**Glycosyl transferase group 1 (ZMO1287), Zymomonas mobilis**

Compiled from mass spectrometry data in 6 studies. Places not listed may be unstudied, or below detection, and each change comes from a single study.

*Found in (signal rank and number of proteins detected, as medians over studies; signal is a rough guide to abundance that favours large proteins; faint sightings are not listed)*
• cultured cells  no. 830 of 1500 (6 studies, 530 to 1100)

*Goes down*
• oxygen exposure for 120 min vs anaerobic time zero, in Zymomonas mobilis ZM4 cultures in minimal glucose medium: 1.8-fold (n=3)
• cellobiose-adapted growth vs glucose growth, in cell pellets of Zymomonas mobilis ZM4 expressing Caulobacter crescentus glycosyl hydrolase GH3: 3.2-fold (n=3)
• sucrose-adapted growth vs glucose growth, in cell pellets of Zymomonas mobilis ZM4 expressing Caulobacter crescentus glycosyl hydrolase GH3: 1.6-fold (n=3)
• aerobic vs anaerobic growth, rich medium, growth phase, in Zymomonas mobilis ZM4 cells grown in rich medium with glucose: 2.2-fold (n=3)
• aerobic vs anaerobic growth, rich medium, stationary phase, in Zymomonas mobilis ZM4 cells grown in rich medium with glucose: 5.1-fold (n=3)
• minimal vs rich medium, anaerobic, growth phase, in Zymomonas mobilis ZM4 cells grown in minimal medium with glucose vs Zymomonas mobilis ZM4 cells grown in rich medium with glucose: 1.7-fold (n=3)
• minimal vs rich medium, anaerobic, stationary phase, in Zymomonas mobilis ZM4 cells grown in minimal medium with glucose vs Zymomonas mobilis ZM4 cells grown in rich medium with glucose: 1.6-fold (n=3)
• ammonium-limited shift to N2 fixation (2 h) vs ammonium-replete control at 2 h, in anaerobic minimal-medium cultures of Zymomonas mobilis ZM4 grown on glucose: 1.7-fold (n=2)
• 6 h vs first sample during ammonium-limited shift to N2 fixation, in anaerobic minimal-medium cultures of Zymomonas mobilis ZM4 grown on glucose: 2.7-fold (n=3)
• 25% hydrolysate vs minimal medium, in Zymomonas mobilis ZM4 cultures grown anaerobically: 2.1-fold (n=3)
• 0.15 M isobutanol vs untreated minimal medium, in Zymomonas mobilis ZM4 cultures grown anaerobically: 2.4-fold (n=4)